== der (GTPase Der) in Escherichia coli [P0A6P5] ==

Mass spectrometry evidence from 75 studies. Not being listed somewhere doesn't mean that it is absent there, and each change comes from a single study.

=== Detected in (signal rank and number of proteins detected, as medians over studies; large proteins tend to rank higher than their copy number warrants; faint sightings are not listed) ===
* cultured cells (Escherichia coli with Escherichia virus T7) | rank 240 of 2700 (1 study)
* biofilm | rank 470 of 2100 (2 studies, 380 to 550)
* cultured cells (Escherichia coli with Eggerthella lenta) | rank 410 of 1300 (1 study)
* cultured cells | rank 480 of 1700 (64 studies, middle half 370 to 580)
* cultured cells (Escherichia coli with Piromyces finnis) | rank 510 of 1600 (1 study)
* cultured cells (Escherichia coli with Escherichia phage hildybeyeler) | rank 660 of 2400 (1 study)
* adhered cells | rank 590 of 1000 (1 study)
* SNU-C5 cells (Homo sapiens with Escherichia coli) | rank 6000 of 9100 (1 study)

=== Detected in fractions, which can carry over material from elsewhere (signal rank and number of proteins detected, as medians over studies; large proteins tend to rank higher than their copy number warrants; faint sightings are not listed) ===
* cultured cells, OOPS interphase | rank 31 of 1100 (1 study)
* cultured cells, membrane vesicles, gradient fraction 8 | rank 69 of 2000 (1 study)
* cultured cells, membrane vesicles | rank 66 of 1500 (1 study)
* cultured cells, membrane vesicles, gradient fraction 10 | rank 77 of 1100 (1 study)
* cultured cells, membrane vesicles, gradient fraction 7 | rank 100 of 2000 (1 study)
* cultured cells, membrane vesicles, gradient fraction 11 | rank 120 of 1900 (1 study)
* cultured cells, membranes | rank 150 of 2000 (1 study)
* cultured cells, membrane vesicles, gradient fraction 6 | rank 180 of 2000 (1 study)
* cultured cells, membrane vesicles, gradient fraction 5 | rank 220 of 2000 (1 study)
* cultured cells, insoluble fraction | rank 160 of 1100 (1 study)
* cultured cells, membrane vesicles, gradient fraction 4 | rank 230 of 2000 (1 study)
* cultured cells, protein aggregates | rank 260 of 2400 (1 study)
* cultured cells, membrane vesicles, gradient fraction 3 | rank 210 of 1600 (1 study)
* cultured cells, soluble fraction | rank 590 of 2100 (1 study)

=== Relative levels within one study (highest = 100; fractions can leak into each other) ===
* fractions of cultured cells: membrane vesicles 100, membrane vesicles, gradient fraction 8 96, membrane vesicles, gradient fraction 10 77, membrane vesicles, gradient fraction 7 73, down to membrane vesicles, gradient fraction 3 47

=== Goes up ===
* soft HA gel (44 Pa) vs stiffer HA gel (2 kPa) [Escherichia coli K-12 cells adhered for 3 h to hyaluronic acid hydrogels]: 2.8× (n=3)
* 45 min outgrowth vs stationary phase (0 min) [Escherichia coli K-12 cells growing in LB]: 2.4× (n=2)
* 90 min outgrowth vs stationary phase (0 min) [Escherichia coli K-12 cells growing in LB]: 3.9× (n=2)
* rpoB H526Y mutant vs wild type [Escherichia coli MG1655 cultures grown to mid-log phase]: 1.9× (n=3)
* early stationary phase vs exponential phase [OOPS interphase (protein-RNA adducts) from UV-cross-linked Escherichia coli K-12 DH5α cells grown in M9LB medium]: 1.4× (n=3)
* hfq deletion vs wild type [Escherichia coli K-12 MG1655 cells grown in Gutnick minimal medium and nitrogen-starved for 24 h]: 1.3× (n=3)
* glucose plus casamino acids vs glucose only, strain LY177 [Escherichia coli cells grown in M9 minimal medium]: 1.5× (n=3)
* EPEC-1 infection (2 h) vs uninfected [human SNU-C5 colorectal cancer cells]: 53× (n=2)
* EPEC-1 TirAA infection (2 h) vs uninfected [human SNU-C5 colorectal cancer cells]: 66× (n=2)

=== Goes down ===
* exponential phase vs lag phase [OOPS interphase (protein-RNA adducts) from UV-cross-linked Escherichia coli K-12 DH5α cells grown in M9LB medium]: 1.6× (n=3)
* sdsR deletion vs wild type [Escherichia coli K-12 MG1655 cells grown in Gutnick minimal medium and nitrogen-starved for 24 h]: 1.5× (n=3)
* 5x rnpA49 amplification vs rnpA49 parent, both at 40 C [Escherichia coli K-12 MG1655 cultures]: 1.6× (n=2)
* strain LY177 vs strain BW25113, both in glucose [Escherichia coli cells grown in M9 minimal medium]: 2.6× (n=3)
* 0.05 mM IPTG vs no IPTG, phaB plasmid [engineered E. coli strain MX203 cultures]: 1.5× (n=3)
* 0.5 mM IPTG vs no IPTG, phaB plasmid [engineered E. coli strain MX203 cultures]: 1.5× (n=3)

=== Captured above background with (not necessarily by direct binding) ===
* RpoC-3xFLAG pull-down vs no-FLAG control pull-down [anti-FLAG pull-downs from formaldehyde-crosslinked Escherichia coli MG1655 cultures]: 2× (n=3)
* Cysto-33 probe pull-down vs DMSO control [Escherichia coli M6 mutant cells]: 2.5× (n=4)
* phosphohistidine analog probe pull-down vs methyl control probe pull-down [photoaffinity probe streptavidin pull-downs from Escherichia coli K-12 lysate]: 2.6× (n=3)

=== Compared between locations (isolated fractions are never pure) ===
* Tris/Triton X-100-soluble fraction vs Tris-soluble fraction [Escherichia coli K-12 MG1655 cells grown in LB to early stationary phase]: quantified only in Tris-soluble (n=3)